Agtrap – Type-1 angiotensin II receptor-associated protein, Mus musculus

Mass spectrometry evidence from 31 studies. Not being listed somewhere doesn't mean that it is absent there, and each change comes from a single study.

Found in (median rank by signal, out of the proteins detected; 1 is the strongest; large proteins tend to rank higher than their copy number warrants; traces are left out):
oocytes — rank 1200 of 4700 (2 studies, 1100 to 1300)
BV-2 cells — rank 1500 of 8100 (1 study)
tendon — rank 1500 of 3600 (1 study)
splenic red pulp macrophages — rank 2200 of 6400 (1 study)
peritoneal macrophages — rank 2400 of 6800 (1 study)
pancreatic islets — rank 2800 of 8500 (2 studies, 2200 to 3400)
glomerular endothelial cells — rank 2000 of 4000 (1 study)
bone marrow-derived macrophages — rank 2700 of 6300 (2 studies, 2400 to 3000)
embryonic stem cells — rank 2900 of 6800 (5 studies, 2100 to 3600)
alveolar macrophages — rank 2300 of 4000 (1 study)
cultured microglia — rank 3300 of 7000 (1 study)
round spermatids — rank 3500 of 7000 (1 study)
kidney — rank 3200 of 5800 (5 studies, 1600 to 4000)
spermatogonia — rank 3900 of 7300 (1 study)
retina — rank 4000 of 7300 (1 study)
gastruloids — rank 3300 of 5000 (1 study)
kidney tubules — rank 4100 of 6600 (1 study)
spermatocytes — rank 4500 of 7000 (1 study)
microglia — rank 5300 of 7800 (2 studies, 4100 to 6500)
testis — rank 5500 of 8400 (3 studies, 1600 to 5600)

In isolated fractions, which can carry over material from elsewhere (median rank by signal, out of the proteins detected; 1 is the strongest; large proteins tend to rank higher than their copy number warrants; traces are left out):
testis, extracellular vesicles — rank 16 of 500 (1 study)
embryonic stem cells, nucleus — rank 1500 of 6700 (1 study)

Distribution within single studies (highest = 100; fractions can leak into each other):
BV-2 cells 100, cultured microglia 24, microglia 10

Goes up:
round spermatids vs late diplotene spermatocytes [sorted male germ cells from mouse testis]: 1.6x (n=3)
early pachytene vs zygotene spermatocytes [sorted male germ cells from mouse testis]: 2.1x (n=3)

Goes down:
48 h vs 0 h [mouse embryonic stem cell-derived gastruloids]: 1.7x (n=3)
72 h vs 0 h [mouse embryonic stem cell-derived gastruloids]: 2.8x (n=3)
zygotene vs leptotene spermatocytes [sorted male germ cells from mouse testis]: 3x (n=3)

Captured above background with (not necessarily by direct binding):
LysoTag lysosome IP vs mock IP [anti-HA pull-downs from homozygous VPS35 D620N knock-in mouse embryonic fibroblasts]: 5.3x (n=6)

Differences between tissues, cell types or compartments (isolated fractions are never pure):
podocytes vs endothelial cells [Mus musculus]: 1.7x lower (n=5)
tendon vs central muscle [soleus muscle of mice, dissected into parts]: 5.2x higher (n=4)